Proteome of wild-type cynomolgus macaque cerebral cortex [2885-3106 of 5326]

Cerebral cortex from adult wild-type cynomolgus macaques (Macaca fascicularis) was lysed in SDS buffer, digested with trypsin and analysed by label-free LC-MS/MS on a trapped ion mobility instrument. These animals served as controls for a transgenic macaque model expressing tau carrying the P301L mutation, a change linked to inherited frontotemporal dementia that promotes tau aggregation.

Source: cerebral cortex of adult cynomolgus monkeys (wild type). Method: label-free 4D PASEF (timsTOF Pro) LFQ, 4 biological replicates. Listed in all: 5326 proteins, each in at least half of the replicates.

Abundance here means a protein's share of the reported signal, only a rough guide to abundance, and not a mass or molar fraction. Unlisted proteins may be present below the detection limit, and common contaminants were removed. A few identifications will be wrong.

Rank,Gene,Name,Amount (ppm)
2885,A0A7N9IHK5,NADP-dependent oxidoreductase domain-containing protein,17
2886,EGM_08307,WD repeat domain phosphoinositide-interacting protein 3,17
2887,EGM_15492,Multifunctional fusion protein,17
2888,EGM_04877,"NFU1 iron-sulfur cluster scaffold homolog, mitochondrial",17
2889,UCK1,Uridine-cytidine kinase 1,17
2890,LAMTOR3,Ragulator complex protein LAMTOR3,17
2891,PPP2R2C,Serine/threonine-protein phosphatase 2A 55 kDa regulatory subunit B gamma isoform,17
2892,FAM177A1,Family with sequence similarity 177 member A1,17
2893,EGM_20099,LUC7 protein,17
2894,EGM_04184,"Methionine--tRNA ligase, mitochondrial",17
2895,EGM_08277,Mapk-regulated corepressor-interacting protein 1,17
2896,PTDSS1,Phosphatidylserine synthase,17
2897,CUTA,CutA divalent cation tolerance homolog,17
2898,CYBC1,Essential for reactive oxygen species protein,17
2899,DAP3,Small ribosomal subunit protein mS29,17
2900,SF3A3,Splicing factor 3a subunit 3,17
2901,SCLY,Selenocysteine lyase,17
2902,CETN2,Centrin 2,17
2903,A0A7N9D5F8,RRM domain-containing protein,17
2904,MICOS13,MICOS complex subunit MIC13,17
2905,EGM_10790,non-specific serine/threonine protein kinase,17
2906,ABLIM2,Actin binding LIM protein family member 2,17
2907,EGM_18915,Non-histone chromosomal protein HMG-14,17
2908,TERF2IP,Telomeric repeat-binding factor 2-interacting protein 1,17
2909,PFDN1,Prefoldin subunit 1,17
2910,UBE2D3,Ubiquitin-conjugating enzyme E2 D3,17
2911,NT5C1A,"5-nucleotidase, cytosolic IA",17
2912,EGM_16789,Prostaglandin reductase 2,17
2913,ACP2,Lysosomal acid phosphatase,17
2914,USP24,ubiquitinyl hydrolase 1,17
2915,PCYOX1L,Prenylcysteine oxidase 1 like,17
2916,TMEM33,Transmembrane protein 33,17
2917,MOB1A,MOB kinase activator 1A,17
2918,GPX1,Glutathione peroxidase,17
2919,EGM_17203,Elongator complex protein 3,17
2920,EGM_11036,RING-type domain-containing protein,17
2921,EGM_12784,ELK domain-containing protein,17
2922,GOPC,Golgi associated PDZ and coiled-coil motif containing,17
2923,EGM_14094,Laminin subunit alpha-4,17
2924,EGM_00413,Syndecan,17
2925,EGM_07947,Vacuolar protein-sorting-associated protein 25,17
2926,SCN3B,Sodium channel regulatory subunit beta-3,17
2927,ATP2B1,Calcium-transporting ATPase,17
2928,EGM_20490,Syntaxin-binding protein 1,17
2929,ASAP2,"ArfGAP with SH3 domain, ankyrin repeat and PH domain 2",17
2930,ANKRD28,Ankyrin repeat domain 28,17
2931,EGM_07867,WIP-related protein,17
2932,SV2C,Synaptic vesicle glycoprotein 2C,17
2933,OSBPL6,Oxysterol-binding protein,17
2934,PDLIM5,PDZ and LIM domain 5,17
2935,LSM4,U6 snRNA-associated Sm-like protein LSm4,17
2936,NUDT3,diphosphoinositol-polyphosphate diphosphatase,17
2937,PPOX,Protoporphyrinogen oxidase,17
2938,BRCC3,Lys-63-specific deubiquitinase,17
2939,ERLEC1,Endoplasmic reticulum lectin,17
2940,SLC39A10,Solute carrier family 39 member 10,17
2941,EGM_16979,TNF receptor-associated factor,17
2942,COX15,Cytochrome c oxidase assembly homolog COX15,17
2943,SHMT1,Serine hydroxymethyltransferase,17
2944,EGM_09726,Fibrillarin,17
2945,AP3M1,AP-3 complex subunit mu-1,17
2946,G7P712,"Macaca fascicularis brain cDNA clone: QbsB-10522, similar to human gp25L2 protein (HSGP25L2G), mRNA, RefSeq: NM_017510.3",17
2947,TBCC,Tubulin folding cofactor C,17
2948,EGM_08921,3-dehydrosphinganine reductase,17
2949,Q9GKT7,Microtubule-associated protein 1S,17
2950,NAA10,N-terminal amino-acid N(alpha)-acetyltransferase NatA,17
2951,KIAA0753,Membrane-associated phosphatidylinositol transfer protein 3,17
2952,EIF6,Eukaryotic translation initiation factor 6,17
2953,ELMOD1,ELMO domain containing 1,17
2954,ZNF428,Zinc finger protein 428,17
2955,CCDC91,Coiled-coil domain containing 91,17
2956,BCKDHB,Branched chain keto acid dehydrogenase E1 subunit beta,16
2957,SF1,Splicing factor 1,16
2958,ADI1,Acireductone dioxygenase,16
2959,EGM_12538,Transforming growth factor beta regulator 4,16
2960,C18orf32,Chromosome 18 open reading frame 32,16
2961,BCAS1,Brain enriched myelin associated protein 1,16
2962,EGM_16452,Large neutral amino acids transporter small subunit 2,16
2963,SCN4B,Sodium voltage-gated channel beta subunit 4,16
2964,EGM_05210,Contactin-associated protein-like 5,16
2965,EGM_014,Major facilitator superfamily domain-containing protein 4A,16
2966,EGM_09809,Metallo-beta-lactamase domain-containing protein,16
2967,EGM_15252,Leucyl-cystinyl aminopeptidase,16
2968,EGM_12922,G-protein coupled receptors family 1 profile domain-containing protein,16
2969,ITGB4,Integrin beta,16
2970,ATG9A,Autophagy-related protein 9,16
2971,EGM_08541,Pfetin,16
2972,CDK18,Cyclin dependent kinase 18,16
2973,MAP3K5,mitogen-activated protein kinase kinase kinase,16
2974,VWF,von Willebrand factor,16
2975,MRPL37,Mitochondrial ribosomal protein L37,16
2976,SERPINE2,Serpin family E member 2,16
2977,A0A2K5UKE4,Ig-like domain-containing protein,16
2978,EGM_18717,E1 ubiquitin-activating enzyme,16
2979,CTPS2,CTP synthase,16
2980,BCAS2,Pre-mRNA-splicing factor SPF27,16
2981,AARSD1,Alanyl-tRNA synthetase domain containing 1,16
2982,ITPR3,"Inositol 1,4,5-trisphosphate receptor",16
2983,TSPAN15,Tetraspanin 15,16
2984,USP47,Ubiquitin carboxyl-terminal hydrolase 47,16
2985,SNAPIN,SNARE-associated protein Snapin,16
2986,YTHDF2,YTH domain-containing family protein 2,16
2987,EGM_17280,Phosphate transporter,16
2988,A0A2K5U244,NECAP PHear domain-containing protein,16
2989,EGM_14648,HCV F-transactivated protein 1,16
2990,EGM_01087,Thioesterase domain-containing protein,16
2991,EGM_16998,GBD/FH3 domain-containing protein,16
2992,EGM_19705,Coiled-coil domain-containing protein 51,16
2993,KCMF1,E3 ubiquitin-protein ligase KCMF1,16
2994,G7PI87,Serine/threonine-protein phosphatase,16
2995,UROD,Uroporphyrinogen decarboxylase,16
2996,MAN2A2,Alpha-mannosidase,16
2997,EGM_18457,Dedicator of cytokinesis protein 1,16
2998,G7PEZ2,Catechol O-methyltransferase domain-containing protein 1,16
2999,MTUS1,Microtubule associated scaffold protein 1,16
3000,EGM_08344,phosphatidylinositol-3-phosphatase,16
3001,UBFD1,Ubiquitin family domain containing 1,16
3002,EGM_10425,non-specific serine/threonine protein kinase,16
3003,GATD1,Glutamine amidotransferase class 1 domain containing 1,16
3004,PAM,Peptidylglycine alpha-amidating monooxygenase,16
3005,OSBPL7,Oxysterol-binding protein,16
3006,PTPRG,protein-tyrosine-phosphatase,16
3007,A0A2K5TLT5,J domain-containing protein,16
3008,RPS26,Small ribosomal subunit protein eS26,16
3009,ATG2B,Autophagy related 2B,16
3010,RMC1,Regulator of MON1-CCZ1,16
3011,C6orf136,Chromosome 6 open reading frame 136,16
3012,SRP54,Signal recognition particle subunit SRP54,16
3013,EGM_00536,Arf-GAP domain-containing protein,16
3014,RPL18,Large ribosomal subunit protein eL18,16
3015,RBSN,"Rabenosyn, RAB effector",16
3016,TRA2B,Transformer 2 beta homolog,16
3017,NLN,Neurolysin,16
3018,EGM_17012,Nudix hydrolase domain-containing protein,16
3019,EGM_02503,Ig-like domain-containing protein,16
3020,GCA,Grancalcin,16
3021,RPA1,Replication protein A subunit,16
3022,CLSTN1,Calsyntenin 1,16
3023,EGM_13526,peptidylprolyl isomerase,16
3024,TRRAP,Transformation/transcription domain associated protein,16
3025,KCNIP4,Kv channel-interacting protein 4,16
3026,MCUR1,Mitochondrial calcium uniporter regulator 1,16
3027,MYH4,Myosin heavy chain 4,16
3028,EGM_04939,WD repeat-containing protein 54 beta-propeller domain-containing protein,16
3029,CACNB4,Calcium voltage-gated channel auxiliary subunit beta 4,16
3030,EGM_17666,Brain-specific angiogenesis inhibitor 1,16
3031,OSBP2,Oxysterol-binding protein,16
3032,PML,PML nuclear body scaffold,16
3033,KIAA1671,KIAA1671,16
3034,MIX23,Protein MIX23,16
3035,ACBD3,Acyl-CoA binding domain containing 3,16
3036,TPD52L1,TPD52 like 1,15
3037,EGM_06309,E3 ubiquitin-protein ligase CBL,15
3038,TAB1,TGF-beta activated kinase 1 (MAP3K7) binding protein 1,15
3039,EGM_09963,Protein lin-7 homolog B,15
3040,TUBGCP2,Gamma-tubulin complex component,15
3041,MRPL44,Large ribosomal subunit protein mL44,15
3042,NARS2,asparagine--tRNA ligase,15
3043,EEFSEC,"Eukaryotic elongation factor, selenocysteine-tRNA specific",15
3044,PHKG1,phosphorylase kinase,15
3045,NUP155,Nucleoporin 155,15
3046,SURF4,Surfeit locus protein 4,15
3047,EGM_16968,Serine/threonine-protein phosphatase 2A 56 kDa regulatory subunit,15
3048,PSME2,Proteasome activator subunit 2,15
3049,RBMXL1,RBMX like 1,15
3050,EGM_21041,Ubiquitin carboxyl-terminal hydrolase,15
3051,EGM_13759,Opioid growth factor receptor (OGFr) conserved domain-containing protein,15
3052,BID,BH3-interacting domain death agonist,15
3053,RUNDC3A,RUN domain-containing protein 3A,15
3054,FHIT,Bis(5-adenosyl)-triphosphatase,15
3055,NBAS,NBAS subunit of NRZ tethering complex,15
3056,EGM_15393,RNA helicase,15
3057,SRSF4,Serine and arginine rich splicing factor 4,15
3058,EGM_16150,Secretory carrier-associated membrane protein,15
3059,GALM,Aldose 1-epimerase,15
3060,EGM_14482,DNA-directed RNA polymerase subunit beta,15
3061,EGM_06824,"Aldehyde dehydrogenase X, mitochondrial",15
3062,CERS1,Ceramide synthase 1,15
3063,RABGEF1,RAB guanine nucleotide exchange factor 1,15
3064,RPL28,Large ribosomal subunit protein eL28,15
3065,EFR3A,EFR3 homolog A,15
3066,HMCN1,Hemicentin 1,15
3067,KCNA1,Potassium voltage-gated channel subfamily A member 1,15
3068,MSMO1,Methylsterol monooxygenase 1,15
3069,HMGCL,"Hydroxymethylglutaryl-CoA lyase, mitochondrial",15
3070,Q95JK9,FERM domain-containing protein,15
3071,BTF3L4,Transcription factor BTF3,15
3072,CORO7,Coronin,15
3073,DHCR7,7-dehydrocholesterol reductase,15
3074,LPCAT4,Lysophosphatidylcholine acyltransferase 4,15
3075,CBX1,Chromobox 1,15
3076,NOP58,Nucleolar protein 58,15
3077,DRG1,Developmentally regulated GTP binding protein 1,15
3078,IL11RA,Galactose-1-phosphate uridylyltransferase,15
3079,YLPM1,YLP motif containing 1,15
3080,DOCK5,Dedicator of cytokinesis 5,15
3081,S100A10,Protein S100-A10,15
3082,EGM_12417,AP complex mu/sigma subunit domain-containing protein,15
3083,ELMO2,Engulfment and cell motility 2,15
3084,EGM_16610,FAD dependent oxidoreductase domain-containing protein,15
3085,PLEKHA1,Pleckstrin homology domain containing A1,15
3086,TRIM46,Tripartite motif containing 46,15
3087,SGSM1,Small G protein signaling modulator 1,15
3088,DARS2,"Aspartyl-tRNA synthetase 2, mitochondrial",15
3089,ZDHHC20,Palmitoyltransferase,15
3090,EGM_01110,Protein S100,15
3091,EGM_15484,Cadherin domain-containing protein,15
3092,EGM_18143,2-aminoethanethiol dioxygenase,15
3093,A0A2K5U284,LIM and senescent cell antigen-like-containing domain protein,15
3094,ARIH1,RBR-type E3 ubiquitin transferase,15
3095,EGM_04050,Glutamate decarboxylase 1,15
3096,CNR1,Cannabinoid receptor 1,15
3097,SMC3,Structural maintenance of chromosomes protein,15
3098,POLDIP2,DNA polymerase delta interacting protein 2,15
3099,KCNJ10,Potassium inwardly rectifying channel subfamily J member 10,15
3100,SLMAP,Sarcolemma associated protein,14
3101,A0A7N9D6Q1,Tubulin beta chain,14
3102,MGRN1,E3 ubiquitin-protein ligase,14
3103,EGM_14703,Ras-related protein Rab-33B,14
3104,PDE1C,Phosphodiesterase,14
3105,CLCN6,Chloride channel protein,14
3106,CDK5RAP3,CDK5 regulatory subunit associated protein 3,14